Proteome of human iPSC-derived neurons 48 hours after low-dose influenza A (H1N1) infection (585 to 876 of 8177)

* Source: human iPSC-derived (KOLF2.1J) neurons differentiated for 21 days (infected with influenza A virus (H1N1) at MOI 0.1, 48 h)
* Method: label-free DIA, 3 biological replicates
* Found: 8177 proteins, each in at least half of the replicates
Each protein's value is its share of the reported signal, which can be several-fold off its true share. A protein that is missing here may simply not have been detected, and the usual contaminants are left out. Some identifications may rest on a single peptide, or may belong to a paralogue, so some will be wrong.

* COX6C – Cytochrome c oxidase subunit 6C	240 ppm
* RNH1 – Ribonuclease inhibitor	240 ppm
* PLPPR1 – Phospholipid phosphatase-related protein type 1	240 ppm
* APMAP – Adipocyte plasma membrane-associated protein	240 ppm
* FN3K – Fructosamine-3-kinase	240 ppm
* SCCPDH – Saccharopine dehydrogenase-like oxidoreductase	240 ppm
* SHMT2 – Serine hydroxymethyltransferase, mitochondrial	240 ppm
* MYADM – Myeloid-associated differentiation marker	240 ppm
* SND1 – Staphylococcal nuclease domain-containing protein 1	240 ppm
* ATP1B3 – Sodium/potassium-transporting ATPase subunit beta-3	240 ppm
* PDHB – Pyruvate dehydrogenase E1 component subunit beta, mitochondrial	240 ppm
* NDUFA9 – NADH dehydrogenase [ubiquinone] 1 alpha subcomplex subunit 9, mitochondrial	240 ppm
* AARS1 – Alanine--tRNA ligase, cytoplasmic	240 ppm
* SLC25A24 – Mitochondrial adenyl nucleotide antiporter SLC25A24	240 ppm
* SSR4 – Translocon-associated protein subunit delta	240 ppm
* PPP1CB – Serine/threonine-protein phosphatase PP1-beta catalytic subunit	240 ppm
* UBE2D3/UBE2D2 – Ubiquitin-conjugating enzyme E2 D3	240 ppm
* NARS1 – Asparagine--tRNA ligase, cytoplasmic	240 ppm
* MAPK1 – Mitogen-activated protein kinase 1	240 ppm
* DDX1 – ATP-dependent RNA helicase DDX1	240 ppm
* PSMB3 – Proteasome subunit beta type-3	230 ppm
* NDUFB10 – NADH dehydrogenase [ubiquinone] 1 beta subcomplex subunit 10	230 ppm
* PPME1 – Protein phosphatase methylesterase 1	230 ppm
* CORO1B – Coronin-1B	230 ppm
* NNT – NAD(P) transhydrogenase, mitochondrial	230 ppm
* PRKDC – DNA-dependent protein kinase catalytic subunit	230 ppm
* CPE – Carboxypeptidase E	230 ppm
* ALYREF – THO complex subunit 4	230 ppm
* UBE2I – SUMO-conjugating enzyme UBC9	230 ppm
* VARS1 – Valine--tRNA ligase	230 ppm
* CTPS1/CTPS2 – CTP synthase 1	230 ppm
* TMEM97 – Sigma intracellular receptor 2	230 ppm
* PSMD14 – 26S proteasome non-ATPase regulatory subunit 14	230 ppm
* RPL35A – Large ribosomal subunit protein eL33	230 ppm
* PLXNA4 – Plexin-A4	230 ppm
* C1QBP – Complement component 1 Q subcomponent-binding protein, mitochondrial	230 ppm
* PREP – Prolyl endopeptidase	230 ppm
* PSMD12 – 26S proteasome non-ATPase regulatory subunit 12	230 ppm
* TNPO1 – Transportin-1	230 ppm
* PAK1 – Serine/threonine-protein kinase PAK 1	230 ppm
* GNG2 – Guanine nucleotide-binding protein G(I)/G(S)/G(O) subunit gamma-2	230 ppm
* VPS4A – Vacuolar protein sorting-associated protein 4A	220 ppm
* ELAVL1 – ELAV-like protein 1	220 ppm
* RPS19 – Small ribosomal subunit protein eS19	220 ppm
* ENOPH1 – Enolase-phosphatase E1	220 ppm
* PPP3CB/PPP3CA/PPP3CC – Serine/threonine-protein phosphatase 2B catalytic subunit beta isoform	220 ppm
* SERBP1 – SERPINE1 mRNA-binding protein 1	220 ppm
* GSTM3 – Glutathione S-transferase Mu 3	220 ppm
* CTNND2 – Catenin delta-2	220 ppm
* PRKAR2A – cAMP-dependent protein kinase type II-alpha regulatory subunit	220 ppm
* MARCKS – Myristoylated alanine-rich C-kinase substrate	220 ppm
* LRRC59 – Leucine-rich repeat-containing protein 59	220 ppm
* HMGB3 – High mobility group protein B3	220 ppm
* CFL2 – Cofilin-2	220 ppm
* LRRK1 – Leucine-rich repeat serine/threonine-protein kinase 1	220 ppm
* UBE2L3/UBE2L5 – Ubiquitin-conjugating enzyme E2 L3	220 ppm
* ATXN10 – Ataxin-10	220 ppm
* SLC25A13 – Electrogenic aspartate/glutamate antiporter SLC25A13, mitochondrial	220 ppm
* PSMD1 – 26S proteasome non-ATPase regulatory subunit 1	220 ppm
* NUDT3 – Diphosphoinositol polyphosphate phosphohydrolase 1	220 ppm
* NDUFS3 – NADH dehydrogenase [ubiquinone] iron-sulfur protein 3, mitochondrial	220 ppm
* RPS6 – Small ribosomal subunit protein eS6	220 ppm
* AHSA1 – Activator of 90 kDa heat shock protein ATPase homolog 1	220 ppm
* P4HB – Protein disulfide-isomerase	220 ppm
* SEPTIN6 – Septin-6	220 ppm
* GNAS – Guanine nucleotide-binding protein G(s) subunit alpha isoforms short	220 ppm
* CNN3 – Calponin-3	220 ppm
* GPHN – Gephyrin	220 ppm
* HNRNPAB – Heterogeneous nuclear ribonucleoprotein A/B	220 ppm
* NES – Nestin	220 ppm
* UBE2M – NEDD8-conjugating enzyme Ubc12	220 ppm
* PSMA5 – Proteasome subunit alpha type-5	220 ppm
* CSE1L – Exportin-2	220 ppm
* PRMT5 – Protein arginine N-methyltransferase 5	220 ppm
* HSPH1 – Heat shock protein 105 kDa	220 ppm
* PDIA4 – Protein disulfide-isomerase A4	210 ppm
* FKBP4 – Peptidyl-prolyl cis-trans isomerase FKBP4	210 ppm
* CD200 – OX-2 membrane glycoprotein	210 ppm
* ERP29 – Endoplasmic reticulum resident protein 29	210 ppm
* SURF4 – Surfeit locus protein 4	210 ppm
* EIF4A3 – Eukaryotic initiation factor 4A-III	210 ppm
* PLCG1 – 1-phosphatidylinositol 4,5-bisphosphate phosphodiesterase gamma-1	210 ppm
* SV2A – Synaptic vesicle glycoprotein 2A	210 ppm
* AKR1E2 – 1,5-anhydro-D-fructose reductase	210 ppm
* UQCRC1 – Cytochrome b-c1 complex subunit 1, mitochondrial	210 ppm
* SNCA – Alpha-synuclein	210 ppm
* PSMD13 – 26S proteasome non-ATPase regulatory subunit 13	210 ppm
* FARSA – Phenylalanine--tRNA ligase alpha subunit	210 ppm
* SFXN1 – Sideroflexin-1	210 ppm
* PSMA2 – Proteasome subunit alpha type-2	210 ppm
* SYT11 – Synaptotagmin-11	210 ppm
* TOMM22 – Mitochondrial import receptor subunit TOM22 homolog	210 ppm
* CALM3/CALM1/CALM2 – Calmodulin-3	210 ppm
* CYFIP2 – Cytoplasmic FMR1-interacting protein 2	210 ppm
* TXNDC17 – Thioredoxin domain-containing protein 17	210 ppm
* YKT6 – Synaptobrevin homolog YKT6	210 ppm
* SYN1 – Synapsin-1	210 ppm
* CASK – Peripheral plasma membrane protein CASK	210 ppm
* ATP6V1G1 – V-type proton ATPase subunit G 1	210 ppm
* CADPS – Calcium-dependent secretion activator 1	210 ppm
* SNX12 – Sorting nexin-12	200 ppm
* LASP1 – LIM and SH3 domain protein 1	200 ppm
* G6PD – Glucose-6-phosphate 1-dehydrogenase	200 ppm
* SLC25A22 – Mitochondrial glutamate carrier 1	200 ppm
* ANP32A/ANP32CP – Acidic leucine-rich nuclear phosphoprotein 32 family member A	200 ppm
* STRAP – Serine-threonine kinase receptor-associated protein	200 ppm
* LRPPRC – Leucine-rich PPR motif-containing protein, mitochondrial	200 ppm
* SRM – Spermidine synthase	200 ppm
* FDFT1 – Squalene synthase	200 ppm
* DDX3X/DDX3Y – ATP-dependent RNA helicase DDX3X	200 ppm
* QDPR – Dihydropteridine reductase	200 ppm
* PAICS – Bifunctional phosphoribosylaminoimidazole carboxylase/phosphoribosylaminoimidazole succinocarboxamide synthetase	200 ppm
* TARS3/TARS1 – Threonine--tRNA ligase 2, cytoplasmic	200 ppm
* CORO2B – Coronin-2B	200 ppm
* EPB41L3 – Band 4.1-like protein 3	200 ppm
* SRP9 – Signal recognition particle 9 kDa protein	200 ppm
* IGF2BP3 – Insulin-like growth factor 2 mRNA-binding protein 3	200 ppm
* EHD3/EHD1 – EH domain-containing protein 3	200 ppm
* DDX6 – Probable ATP-dependent RNA helicase DDX6	200 ppm
* BLVRA – Biliverdin reductase A	200 ppm
* EIF4G2 – Eukaryotic translation initiation factor 4 gamma 2	200 ppm
* MCTS1 – Malignant T-cell-amplified sequence 1	200 ppm
* GSK3A/GSK3B – Glycogen synthase kinase-3 alpha	200 ppm
* SH3BGRL – Adapter SH3BGRL	200 ppm
* MAP2K6 – Dual specificity mitogen-activated protein kinase kinase 6	200 ppm
* NUDT21 – Cleavage and polyadenylation specificity factor subunit 5	200 ppm
* SNRPG/SNRPGP15 – Small nuclear ribonucleoprotein G	200 ppm
* NDUFS2 – NADH dehydrogenase [ubiquinone] iron-sulfur protein 2, mitochondrial	200 ppm
* SSBP1 – Single-stranded DNA-binding protein, mitochondrial	190 ppm
* TXNRD1 – Thioredoxin reductase 1, cytoplasmic	190 ppm
* PSMD3 – 26S proteasome non-ATPase regulatory subunit 3	190 ppm
* SNRPB – Small nuclear ribonucleoprotein-associated proteins B and B'	190 ppm
* HMGCS1 – Hydroxymethylglutaryl-CoA synthase, cytoplasmic	190 ppm
* RANBP1 – Ran-specific GTPase-activating protein	190 ppm
* STMN2 – Stathmin-2	190 ppm
* PA2G4 – Proliferation-associated protein 2G4	190 ppm
* DLD – Dihydrolipoyl dehydrogenase, mitochondrial	190 ppm
* NECAP1 – Adaptin ear-binding coat-associated protein 1	190 ppm
* QPRT – Nicotinate-nucleotide pyrophosphorylase [carboxylating]	190 ppm
* RPN2 – Dolichyl-diphosphooligosaccharide--protein glycosyltransferase subunit 2	190 ppm
* TMEFF1 – Tomoregulin-1	190 ppm
* NDUFS1 – NADH-ubiquinone oxidoreductase 75 kDa subunit, mitochondrial	190 ppm
* SEPTIN9 – Septin-9	190 ppm
* REEP5 – Receptor expression-enhancing protein 5	190 ppm
* HARS1/HARS2 – Histidine--tRNA ligase, cytoplasmic	190 ppm
* PRKRA – Interferon-inducible double-stranded RNA-dependent protein kinase activator A	190 ppm
* HADHA – Trifunctional enzyme subunit alpha, mitochondrial	190 ppm
* CASP3 – Caspase-3	190 ppm
* CSTB – Cystatin-B	190 ppm
* TMED9 – Transmembrane emp24 domain-containing protein 9	190 ppm
* OGDH – 2-oxoglutarate dehydrogenase complex component E1	190 ppm
* HDHD2 – Haloacid dehalogenase-like hydrolase domain-containing protein 2	190 ppm
* TMEM30A – Cell cycle control protein 50A	190 ppm
* XPO1 – Exportin-1	190 ppm
* EEF1B2 – Elongation factor 1-beta	190 ppm
* PEPD – Xaa-Pro dipeptidase	190 ppm
* VPS26B – Vacuolar protein sorting-associated protein 26B	190 ppm
* UQCRC2 – Cytochrome b-c1 complex subunit 2, mitochondrial	190 ppm
* ME2 – NAD-dependent malic enzyme, mitochondrial	190 ppm
* PPP2R5D – Serine/threonine-protein phosphatase 2A 56 kDa regulatory subunit delta isoform	180 ppm
* UQCRFS1/UQCRFS1P1 – Cytochrome b-c1 complex subunit Rieske, mitochondrial	180 ppm
* XPNPEP1 – Xaa-Pro aminopeptidase 1	180 ppm
* CORO7 – Coronin-7	180 ppm
* LSM4 – U6 snRNA-associated Sm-like protein LSm4	180 ppm
* ANP32B – Acidic leucine-rich nuclear phosphoprotein 32 family member B	180 ppm
* DCTN1 – Dynactin subunit 1	180 ppm
* ACTR1B – Beta-centractin	180 ppm
* RAP1GDS1 – Rap1 GTPase-GDP dissociation stimulator 1	180 ppm
* RPL5 – Large ribosomal subunit protein uL18	180 ppm
* ECH1 – Delta(3,5)-Delta(2,4)-dienoyl-CoA isomerase, mitochondrial	180 ppm
* EIF3CL/EIF3C – Eukaryotic translation initiation factor 3 subunit C-like protein	180 ppm
* MPDU1 – Mannose-P-dolichol utilization defect 1 protein	180 ppm
* NEGR1 – Neuronal growth regulator 1	180 ppm
* GART – Trifunctional purine biosynthetic protein adenosine-3	180 ppm
* NCAM2 – Neural cell adhesion molecule 2	180 ppm
* ATP5F1E/ATP5F1EP2 – ATP synthase F(1) complex subunit epsilon, mitochondrial	180 ppm
* LANCL2 – LanC-like protein 2	180 ppm
* CMAS – N-acylneuraminate cytidylyltransferase	180 ppm
* PSMD6 – 26S proteasome non-ATPase regulatory subunit 6	180 ppm
* PABPC4 – Polyadenylate-binding protein 4	180 ppm
* HDGFL3 – Hepatoma-derived growth factor-related protein 3	180 ppm
* IMMT – MICOS complex subunit MIC60	180 ppm
* PSMB5 – Proteasome subunit beta type-5	170 ppm
* SAFB – Scaffold attachment factor B1	170 ppm
* WDR47 – WD repeat-containing protein 47	170 ppm
* SLC2A3/SLC2A14 – Solute carrier family 2, facilitated glucose transporter member 3	170 ppm
* PSAP – Prosaposin	170 ppm
* PIN1 – Peptidyl-prolyl cis-trans isomerase NIMA-interacting 1	170 ppm
* ETFB – Electron transfer flavoprotein subunit beta	170 ppm
* NDUFA4 – Cytochrome c oxidase subunit NDUFA4	170 ppm
* MYH9 – Myosin-9	170 ppm
* HNRNPH2 – Heterogeneous nuclear ribonucleoprotein H2	170 ppm
* PDAP1 – 28 kDa heat- and acid-stable phosphoprotein	170 ppm
* NDRG4 – Protein NDRG4	170 ppm
* VCL – Vinculin	170 ppm
* CKAP5 – Cytoskeleton-associated protein 5	170 ppm
* AP1M1 – AP-1 complex subunit mu-1	170 ppm
* NOP58 – Nucleolar protein 58	170 ppm
* EIF3A – Eukaryotic translation initiation factor 3 subunit A	170 ppm
* ADISSP – Adipose-secreted signaling protein	170 ppm
* CADM3 – Cell adhesion molecule 3	170 ppm
* UGP2 – UTP--glucose-1-phosphate uridylyltransferase	170 ppm
* RDH11 – Retinol dehydrogenase 11	170 ppm
* ETF1 – Eukaryotic peptide chain release factor subunit 1	170 ppm
* GNAI1 – Guanine nucleotide-binding protein G(i) subunit alpha-1	170 ppm
* AGPAT1 – 1-acyl-sn-glycerol-3-phosphate acyltransferase alpha	170 ppm
* LUC7L2 – Putative RNA-binding protein Luc7-like 2	170 ppm
* CSNK2A3/CSNK2A1 – Casein kinase II subunit alpha 3	170 ppm
* CCAR2 – Cell cycle and apoptosis regulator protein 2	170 ppm
* EWSR1 – RNA-binding protein EWS	170 ppm
* TOP2B – DNA topoisomerase 2-beta	170 ppm
* ALDOC – Fructose-bisphosphate aldolase C	170 ppm
* LMAN2 – Vesicular integral-membrane protein VIP36	170 ppm
* CDK5 – Cyclin-dependent kinase 5	170 ppm
* IMPDH2 – Inosine-5'-monophosphate dehydrogenase 2	170 ppm
* CTNND1 – Catenin delta-1	170 ppm
* NCKAP1 – Nck-associated protein 1	170 ppm
* SNRPD1 – Small nuclear ribonucleoprotein Sm D1	170 ppm
* ARF6 – ADP-ribosylation factor 6	170 ppm
* SLC2A1 – Solute carrier family 2, facilitated glucose transporter member 1	170 ppm
* KARS1 – Lysine--tRNA ligase	170 ppm
* TRA2B – Transformer-2 protein homolog beta	170 ppm
* CAT – Catalase	170 ppm
* BZW2 – eIF5-mimic protein 1	170 ppm
* DYNC1LI2 – Cytoplasmic dynein 1 light intermediate chain 2	170 ppm
* KPNA3 – Importin subunit alpha-4	170 ppm
* DHX15 – ATP-dependent RNA helicase DHX15	170 ppm
* DYNLRB1 – Dynein light chain roadblock-type 1	170 ppm
* NOVA1 – RNA-binding protein Nova-1	170 ppm
* CASP6 – Caspase-6	160 ppm
* PPIL1 – Peptidyl-prolyl cis-trans isomerase-like 1	160 ppm
* ARFGEF1 – Brefeldin A-inhibited guanine nucleotide-exchange protein 1	160 ppm
* MYL12A/MYL12B/MYL9 – Myosin regulatory light chain 12A	160 ppm
* PCYOX1 – Prenylcysteine oxidase 1	160 ppm
* OGA – Protein O-GlcNAcase	160 ppm
* NDUFS7 – NADH dehydrogenase [ubiquinone] iron-sulfur protein 7, mitochondrial	160 ppm
* IPO7 – Importin-7	160 ppm
* DENR – Density-regulated protein	160 ppm
* SAMM50 – Sorting and assembly machinery component 50 homolog	160 ppm
* EIF4E – Eukaryotic translation initiation factor 4E	160 ppm
* IGF2BP2 – Insulin-like growth factor 2 mRNA-binding protein 2	160 ppm
* LSAMP – Limbic system-associated membrane protein	160 ppm
* CAB39L/CAB39 – Calcium-binding protein 39-like	160 ppm
* OPA1 – Dynamin-like GTPase OPA1, mitochondrial	160 ppm
* UBFD1 – Ubiquitin domain-containing protein UBFD1	160 ppm
* RBM4B/RBM4 – RNA-binding protein 4B	160 ppm
* PTBP2 – Polypyrimidine tract-binding protein 2	160 ppm
* SYNJ1 – Synaptojanin-1	160 ppm
* SMS – Spermine synthase	160 ppm
* FBLL1 – RNA 2'-O-methyltransferase FBLL1	160 ppm
* SNRPA1 – U2 small nuclear ribonucleoprotein A'	160 ppm
* ARCN1 – Coatomer subunit delta	160 ppm
* DDB1 – DNA damage-binding protein 1	160 ppm
* SEC22B – Vesicle-trafficking protein SEC22b	160 ppm
* EIF4H – Eukaryotic translation initiation factor 4H	160 ppm
* PTPN1 – Tyrosine-protein phosphatase non-receptor type 1	160 ppm
* UQCR10 – Cytochrome b-c1 complex subunit 9	160 ppm
* BCAM – Basal cell adhesion molecule	160 ppm
* RPS12 – Small ribosomal subunit protein eS12	160 ppm
* HSD17B12 – Very-long-chain 3-oxoacyl-CoA reductase	160 ppm
* NEDD4L – E3 ubiquitin-protein ligase NEDD4-like	160 ppm
* ACSL4 – Long-chain-fatty-acid--CoA ligase 4	160 ppm
* PPP2R2A – Serine/threonine-protein phosphatase 2A 55 kDa regulatory subunit B alpha isoform	160 ppm
* RO60 – RNA-binding protein RO60	160 ppm
* PFKL – ATP-dependent 6-phosphofructokinase, liver type	160 ppm
* OSBPL8 – Oxysterol-binding protein-related protein 8	160 ppm
* ITGB1 – Integrin beta-1	150 ppm
* MAP2K4 – Dual specificity mitogen-activated protein kinase kinase 4	150 ppm
* MAP2K2/MAP2K1 – Dual specificity mitogen-activated protein kinase kinase 2	150 ppm
* NA – Neuraminidase from Influenza A virus	150 ppm
* PRKG1 – cGMP-dependent protein kinase 1	150 ppm
* GNA13 – Guanine nucleotide-binding protein subunit alpha-13	150 ppm
* CEP170 – Centrosomal protein of 170 kDa	150 ppm
* VTA1 – Vacuolar protein sorting-associated protein VTA1 homolog	150 ppm
* SPCS2 – Signal peptidase complex subunit 2	150 ppm
* ERP44 – Endoplasmic reticulum resident protein 44	150 ppm
* CDIPT – CDP-diacylglycerol--inositol 3-phosphatidyltransferase	150 ppm
* STOML2 – Stomatin-like protein 2, mitochondrial	150 ppm
* GAA – Lysosomal alpha-glucosidase	150 ppm
* EBP – 3-beta-hydroxysteroid-Delta(8),Delta(7)-isomerase	150 ppm
* GSR – Glutathione reductase, mitochondrial	150 ppm
* MT-ATP6 – ATP synthase F(0) complex subunit a	150 ppm
* COPB1 – Coatomer subunit beta	150 ppm
* MINK1/MAP4K4/TNIK – Misshapen-like kinase 1	150 ppm
* LPCAT1 – Lysophosphatidylcholine acyltransferase 1	150 ppm
* ATP6AP1 – V-type proton ATPase subunit S1	150 ppm
* RHOB – Rho-related GTP-binding protein RhoB	150 ppm
* U2AF1 – Splicing factor U2AF 35 kDa subunit	150 ppm
* TMEM167A – Protein kish-A	150 ppm
* SYNGR3 – Synaptogyrin-3	150 ppm
* PARP1 – Poly [ADP-ribose] polymerase 1	150 ppm
* VBP1 – Prefoldin subunit 3	150 ppm